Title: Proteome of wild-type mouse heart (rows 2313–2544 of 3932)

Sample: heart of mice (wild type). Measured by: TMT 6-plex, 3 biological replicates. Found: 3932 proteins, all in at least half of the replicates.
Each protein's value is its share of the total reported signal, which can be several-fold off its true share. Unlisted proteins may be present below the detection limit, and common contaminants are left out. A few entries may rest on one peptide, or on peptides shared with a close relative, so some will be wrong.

symbol	name	share (ppm)
Corin	Atrial natriuretic peptide-converting enzyme	37
Cox19	Cytochrome c oxidase assembly protein COX19	37
Snrpb2	U2 small nuclear ribonucleoprotein B''	37
Homer2	Homer protein homolog 2	37
Gm45799	Predicted gene 45799	37
2310061I04Rik	RIKEN cDNA 2310061I04 gene	37
Ciao3	Cytosolic iron-sulfur assembly component 3	37
Ttc19	Tetratricopeptide repeat protein 19, mitochondrial	37
Minpp1	Multiple inositol polyphosphate phosphatase 1	37
Lrrfip2	Leucine-rich repeat flightless-interacting protein 2	37
Sars2	Serine--tRNA ligase, mitochondrial	37
Sumo1	Small ubiquitin-related modifier 1	37
Itih3	Inter-alpha-trypsin inhibitor heavy chain H3	37
Trim63	E3 ubiquitin-protein ligase TRIM63	37
Nes	Nestin	37
Wdr26	WD repeat-containing protein 26	37
Q8WUR0	Protein C19orf12 homolog	36
Prpf6	Pre-mRNA-processing factor 6	36
Entpd1	Ectonucleoside triphosphate diphosphohydrolase 1	36
Mocs1	Molybdenum cofactor biosynthesis protein 1	36
Cox11	Cytochrome c oxidase assembly protein COX11, mitochondrial	36
Kcnj11	ATP-sensitive inward rectifier potassium channel 11	36
Rap1gds1	Rap1 GTPase-GDP dissociation stimulator 1	36
Pcyt1a	Choline-phosphate cytidylyltransferase A	36
Rpn2	Dolichyl-diphosphooligosaccharide--protein glycosyltransferase subunit 2	36
Ubxn6	UBX domain-containing protein 6	36
Carhsp1	Calcium-regulated heat stable protein 1	36
Cpq	Carboxypeptidase Q	36
Mbnl1	Muscleblind-like 1 (Drosophila), isoform CRA_a	36
Lsm8	U6 snRNA-associated Sm-like protein LSm8	36
Mrpl30	Large ribosomal subunit protein uL30m	36
Srpk2	SRSF protein kinase 2	36
Gclm	Glutamate--cysteine ligase regulatory subunit	36
Nudt4	Diphosphoinositol polyphosphate phosphohydrolase 2	36
Rufy1	RUN and FYVE domain-containing protein 1	36
Ccdc124	Coiled-coil domain-containing protein 124	36
Strip2	Striatin-interacting proteins 2	36
Lims2	LIM and senescent cell antigen-like-containing domain protein 2	35
Zmpste24	CAAX prenyl protease 1 homolog	35
0610009B22Rik	MCG6979, isoform CRA_a	35
Dnajb6	DnaJ homolog subfamily B member 6	35
Apoc3	Apolipoprotein C-III	35
Srp54	Signal recognition particle subunit SRP54	35
Dazap1	DAZ associated protein 1, isoform CRA_b	35
Tmem70	Transmembrane protein 70, mitochondrial	35
S100a4	Protein S100-A4	35
Plxnb2	Plexin-B2	35
Nup54	Nuclear pore complex protein Nup54	35
Vcpip1	Deubiquitinating protein VCIP135	35
Otud6b	OTU domain-containing protein 6B	35
Bpnt2	Golgi-resident adenosine 3',5'-bisphosphate 3'-phosphatase	35
Inmt	Indolethylamine N-methyltransferase	35
Mrpl35	Large ribosomal subunit protein bL35m	35
Ccdc30	Coiled-coil domain-containing protein 30	35
Ppme1	Protein phosphatase methylesterase 1	35
Phka2	Phosphorylase b kinase regulatory subunit alpha, liver isoform	35
Gdpd1	Lysophospholipase D GDPD1	35
Cops8	COP9 signalosome complex subunit 8	35
Gfer	FAD-linked sulfhydryl oxidase ALR	35
Ppp1r13l	RelA-associated inhibitor	35
Nrp1	Neuropilin-1	35
Myh10	Myosin-10	35
Hacd3	Very-long-chain (3R)-3-hydroxyacyl-CoA dehydratase 3	35
Antxr2	Anthrax toxin receptor 2	35
Snap47	Synaptosomal-associated protein 47	35
Scrn2	Secernin-2	34
Nt5c	5'(3')-deoxyribonucleotidase, cytosolic type	34
Chac2	Putative glutathione-specific gamma-glutamylcyclotransferase 2	34
Asap3	Arf-GAP with SH3 domain, ANK repeat and PH domain-containing protein 3	34
Cox8b	Cytochrome c oxidase subunit 8B, mitochondrial	34
Prkab1	5'-AMP-activated protein kinase subunit beta-1	34
Tatdn1	Deoxyribonuclease TATDN1	34
Pfkfb2	6-phosphofructo-2-kinase/fructose-2,6-bisphosphatase 2	34
Hopx	Homeodomain-only protein	34
Rpa2	Replication protein A 32 kDa subunit	34
Filip1	Filamin-A-interacting protein 1	34
Hsd17b11	Estradiol 17-beta-dehydrogenase 11	34
Arf4	ADP-ribosylation factor 4	34
Manf	Mesencephalic astrocyte-derived neurotrophic factor	34
Ewsr1	RNA-binding protein EWS	34
Spats2	Spermatogenesis-associated serine-rich protein 2	34
Tom1l2	TOM1-like protein 2	34
Tpm2	Tropomyosin beta chain	34
Hnrnpll	Heterogeneous nuclear ribonucleoprotein L-like	34
Rrm1	Ribonucleoside-diphosphate reductase large subunit	33
Bloc1s1	Biogenesis of lysosome-related organelles complex 1 subunit 1	33
Pin4	Peptidyl-prolyl cis-trans isomerase NIMA-interacting 4	33
Zfp780b	Zinc finger protein 780B	33
Golga3	Golgin subfamily A member 3	33
Ubr3	E3 ubiquitin-protein ligase UBR3	33
Q91V76	Ester hydrolase C11orf54 homolog	33
Styxl2	Serine/threonine/tyrosine-interacting-like protein 2	33
Htatip2	Oxidoreductase HTATIP2	33
Alkbh3	Alpha-ketoglutarate-dependent dioxygenase alkB homolog 3	33
Rhoc	Rho-related GTP-binding protein RhoC	33
Ftl1	Ferritin light chain 1	33
Kank3	KN motif and ankyrin repeat domain-containing protein 3	33
Wdfy1	WD repeat and FYVE domain-containing protein 1	33
F12	Coagulation factor XII	33
Aspm	Abnormal spindle-like microcephaly-associated protein homolog	33
Eif3k	Eukaryotic translation initiation factor 3 subunit K	33
Psmd5	26S proteasome non-ATPase regulatory subunit 5	33
Pdcd6	Programmed cell death protein 6	33
Lrrc59	Leucine-rich repeat-containing protein 59	33
Tmem33	Transmembrane protein 33	33
Iigp1	Interferon-inducible GTPase 1	32
Irgm1	Immunity-related GTPase family M protein 1	32
Arhgef7	Rho guanine nucleotide exchange factor 7	32
Actl6a	Actin-like protein 6A	32
Rock1	Rho-associated protein kinase 1	32
Zng1	Zinc-regulated GTPase metalloprotein activator 1	32
Mospd1	Motile sperm domain-containing protein 1	32
Vps4a	Vacuolar protein sorting-associated protein 4A	32
Mmrn2	Multimerin-2	32
Cacna1c	Voltage-dependent L-type calcium channel subunit alpha	32
Tspan9	Tetraspanin-9	32
Tmem88	Transmembrane protein 88	32
Lancl2	LanC-like protein 2	32
Ndufaf7	Protein arginine methyltransferase NDUFAF7, mitochondrial	32
Rragb	Ras-related GTP-binding protein B	32
Nckap1	Nck-associated protein 1	32
Enoph1	Enolase-phosphatase E1	32
Pcna-ps2	Proliferating cell nuclear antigen	32
Fkbp10	Peptidyl-prolyl cis-trans isomerase FKBP10	32
Thy1	Thy-1 membrane glycoprotein	32
Cdc42ep1	Cdc42 effector protein 1	31
Thtpa	Thiamine-triphosphatase	31
Tmem263	Transmembrane protein 263	31
Gm20425	Predicted gene 20425	31
M6pr	Cation-dependent mannose-6-phosphate receptor	31
Prnp	Major prion protein	31
Nadsyn1	Glutamine-dependent NAD(+) synthetase	31
Bles03	UPF0696 protein C11orf68 homolog	31
Myh7b	Myosin-7B	31
Mkrn2	E3 ubiquitin-protein ligase makorin-2	31
Cdc34	Ubiquitin-conjugating enzyme E2 R1	31
Rab5if	GEL complex subunit OPTI	31
Nfkb1	Nuclear factor NF-kappa-B p105 subunit	31
Supt5h	Transcription elongation factor SPT5	31
Ufl1	E3 UFM1-protein ligase 1	31
Mettl26	Methyltransferase-like 26	31
Ndufaf8	NADH dehydrogenase [ubiquinone] 1 alpha subcomplex assembly factor 8	31
Ddx3x	ATP-dependent RNA helicase DDX3X	31
mt-Co3	Cytochrome c oxidase subunit 3	31
Dusp23	Dual specificity protein phosphatase 23	31
Syk	Tyrosine-protein kinase SYK	31
H2az1	Histone H2A.Z	31
Dek	Protein DEK	31
Tjp2	Tight junction protein 2	31
Acat3	Acetyl-Coenzyme A acetyltransferase 3	31
Mup1	Major urinary protein 1	30
Cacnb2	Voltage-dependent L-type calcium channel subunit beta-2	30
Tcof1	Treacle protein	30
Cox6a1	Cytochrome c oxidase subunit 6A, mitochondrial	30
Abcc1	Multidrug resistance-associated protein 1	30
Tmem43	Transmembrane protein 43	30
Safb	Scaffold attachment factor B1	30
Hmgn2	Non-histone chromosomal protein HMG-17	30
Sf3a1	Splicing factor 3A subunit 1	30
Picalm	Phosphatidylinositol-binding clathrin assembly protein	30
Pars2	Probable proline--tRNA ligase, mitochondrial	30
Kpna4	Importin subunit alpha-3	30
Ist1	IST1 homolog	30
Lpin1	Phosphatidate phosphatase LPIN1	30
Nars1	Asparagine--tRNA ligase, cytoplasmic	30
Gstm4	Glutathione S-transferase Mu 4	30
Ctcf	Transcriptional repressor CTCF	30
Ncln	BOS complex subunit NCLN	30
Atp6v1e1	V-type proton ATPase subunit E 1	30
Mtdh	Protein LYRIC	30
Retreg1	Reticulophagy regulator 1	30
Pnn	Pinin	30
Fkbp7	Peptidyl-prolyl cis-trans isomerase FKBP7	30
Cnn1	Calponin-1	30
Rragc	Ras-related GTP-binding protein C	30
Ptrh2	Peptidyl-tRNA hydrolase 2, mitochondrial	30
Col5a2	Collagen alpha-2(V) chain	30
Znf706	Zinc finger protein 706	30
Prkg1	cGMP-dependent protein kinase 1	30
Mul1	Mitochondrial ubiquitin ligase activator of NFKB 1	30
Card19	Caspase recruitment domain-containing protein 19	30
Eri3	ERI1 exoribonuclease 3	30
Thnsl1	Threonine synthase-like 1	29
Krt18	Keratin, type I cytoskeletal 18	29
Npr1	Atrial natriuretic peptide receptor 1	29
Ddx23	DEAD (Asp-Glu-Ala-Asp) box polypeptide 23	29
Acp1	Low molecular weight phosphotyrosine protein phosphatase	29
Ighg2c	Immunoglobulin heavy constant gamma 2C	29
F10	Coagulation factor X	29
Pnpo	Pyridoxine-5'-phosphate oxidase	29
Adgrf1	Adhesion G-protein coupled receptor F1	29
Atrx	Transcriptional regulator ATRX	29
Msrb1	Methionine-R-sulfoxide reductase B1	29
Hspb3	Heat shock protein beta-3	29
Icam2	Intercellular adhesion molecule 2	29
Mrps24	Small ribosomal subunit protein uS3m	29
Prkca	Protein kinase C	29
Armc2	Armadillo repeat-containing protein 2	29
Il1rap	Interleukin-1 receptor accessory protein	29
Parp3	Protein mono-ADP-ribosyltransferase PARP3	29
Stxbp1	Syntaxin-binding protein 1	29
Fasn	Fatty acid synthase	29
Sec16a	Protein transport protein Sec16A	29
Rbbp4	Histone-binding protein RBBP4	29
Nsun2	RNA cytosine C(5)-methyltransferase NSUN2	29
Ccdc22	Coiled-coil domain-containing protein 22	29
Glyr1	Putative oxidoreductase GLYR1	29
Mpv17	Mpv17 transgene, kidney disease mutant, isoform CRA_b	29
Mtpap	Poly(A) RNA polymerase, mitochondrial	29
Chchd7	Coiled-coil-helix-coiled-coil-helix domain-containing protein 7	29
Pam	Peptidyl-glycine alpha-amidating monooxygenase	29
Ppip5k1	Inositol hexakisphosphate and diphosphoinositol-pentakisphosphate kinase 1	29
Tubb6	Tubulin beta-6 chain	29
Ppm1b	Protein phosphatase 1B	29
Cpne3	Copine-3	29
Ppp1r12a	Protein phosphatase 1 regulatory subunit 12A	28
Arl2	ADP-ribosylation factor-like protein 2	28
Nudt6	Nucleoside diphosphate-linked moiety X motif 6	28
Pin1	Peptidyl-prolyl cis-trans isomerase NIMA-interacting 1	28
Plekha6	Pleckstrin homology domain-containing family A member 6	28
Set	Protein SET	28
Sh3gl1	Endophilin-A2	28
Sqstm1	Sequestosome-1	28
Prpf40a	Pre-mRNA-processing factor 40 homolog A	28
Mtus2	Microtubule-associated tumor suppressor candidate 2 homolog	28
Timm17b	Mitochondrial import inner membrane translocase subunit Tim17-B	28
Gipc1	PDZ domain-containing protein GIPC1	28
Cd200	OX-2 membrane glycoprotein	28
Tmprss13	Transmembrane protease serine 13	28
Myh15	Myosin, heavy chain 15	28
Pdik1l	Serine/threonine-protein kinase PDIK1L	28
Pcnt	Pericentrin	28